Slco4a1 Solute carrier organic anion transporter family member 4A1, Mus musculus

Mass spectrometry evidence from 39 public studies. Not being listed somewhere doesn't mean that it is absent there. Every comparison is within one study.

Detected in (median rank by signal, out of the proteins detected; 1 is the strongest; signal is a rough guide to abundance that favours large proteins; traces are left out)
• N9 microglia [#820 of 6300 (1 study)]
• RAW264.7 cells (Mus musculus with Streptococcus suis) [#1100 of 2800 (1 study)]
• BV-2 cells [#1700 of 6200 (3 studies, 1600 to 5500)]
• RAW264.7 cells [#1600 of 5300 (3 studies, 1400 to 1700)]
• pulmonary artery smooth muscle cells [#1500 of 2200 (1 study)]
• IMG microglial cells [#3200 of 7700 (2 studies, 3000 to 3400)]
• retina [#3300 of 7300 (1 study)]
• microglia [#3100 of 6100 (2 studies, 1500 to 4600)]
• pancreatic cancer cells [#3500 of 7100 (1 study)]
• mast cells [#3700 of 6600 (1 study)]
• immortalized bone marrow-derived macrophages [#3500 of 5700 (2 studies)]
• embryonic fibroblasts [#4200 of 7700 (2 studies, 4100 to 4200)]
• bone marrow-derived macrophages [#4000 of 6500 (3 studies, 1500 to 4000)]
• Ba/F3 cells [#4000 of 5700 (1 study)]
• cerebellum [#4400 of 6900 (1 study)]
• hepatoma cells [#5400 of 8600 (1 study)]

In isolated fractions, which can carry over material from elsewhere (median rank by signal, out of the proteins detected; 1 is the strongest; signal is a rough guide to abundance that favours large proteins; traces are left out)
• COPI vesicles [#49 of 560 (1 study)]
• M1 myeloid leukemia cells, cell surface [#160 of 800 (1 study)]
• RAW264.7 cells, phagosomes [#690 of 2800 (1 study)]

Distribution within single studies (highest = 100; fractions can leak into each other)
• fractions of 4T1 cells: small extracellular vesicles 100, blebbisomes 88, motile vesicles 59, 2800 g pellet 25, down to large extracellular vesicles 13

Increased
• splenic CD23+ B cells from mice, purified and stimulated in vitro | TLR9 ligand added vs none, in wild-type B cells stimulated with anti-IgM and anti-CD40 | 2.2× (n=4)
• splenic CD23+ B cells from mice, purified and stimulated in vitro | TLR9 ligand added vs none, in Rock1 knockout B cells stimulated with anti-IgM and anti-CD40 | 2.3× (n=4)
• membrane fraction of bone marrow cells from INR leukemic mice cultured ex vivo | methyl beta-cyclodextrin (24 h) vs vehicle | 1.7× (n=3)
• CD8+ T cells from wild-type mice | CD3/CD28 stimulation for 48 h vs not stimulated, Foxk1 knockout | quantified only in KO 48 h (n=4)
• in vitro activated cytotoxic T lymphocytes from mouse, maintained in IL-2 | 4.5 h anti-CD3 restimulation vs IL-2 only, wild type | 1.6× (n=4)
• immortalized adult-derived mouse microglial (IMG) cells | LPS (24 h) vs untreated, in wild type cells | 2× (n=3)
• immortalized adult-derived mouse microglial (IMG) cells | LPS (24 h) vs untreated, in Kdm5b knockout cells | 1.7× (n=3)
• microvesicles isolated from culture medium of mouse RAW 264.7 macrophages | Mycobacterium abscessus infection vs uninfected | 1.6× (n=3)
• murine T cells | hypoxia vs normoxia, wild type | 2.5× (n=4)

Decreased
• Slc33a1 knockout KPK mouse lung cancer cells | Slc33a1 knockout with empty vector vs Slc33a1 cDNA add-back | 3.3× (n=3)

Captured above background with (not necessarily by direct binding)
• acyl-biotin exchange pull-downs from immortalized mouse bone marrow-derived macrophages | hydroxylamine-treated vs no-hydroxylamine control, untreated cells | 4.7× (n=3)
• acyl-biotin exchange pull-downs from immortalized mouse bone marrow-derived macrophages | hydroxylamine-treated vs no-hydroxylamine control, LPS-stimulated cells | 6.7× (n=3)

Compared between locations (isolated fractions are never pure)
• extracellular vesicles from mouse 4T1 breast cancer cells | MoVes vs large EVs | 4× higher (n=3)
• Mus musculus | cranial vs spinal motor neurons, both untreated at 0 h | 1.8× higher (n=2)
• Mus musculus T-cell blasts | exosomes vs parental cell lysate | quantified only in CD4 exosomes (n=3)

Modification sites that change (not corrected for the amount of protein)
• S39 phosphorylation (Q8K078): mouse Ba/F3 pro-B cells expressing JAK2 | JAK2 V617F vs wild-type JAK2, both untreated | 2.1× lower (n=4)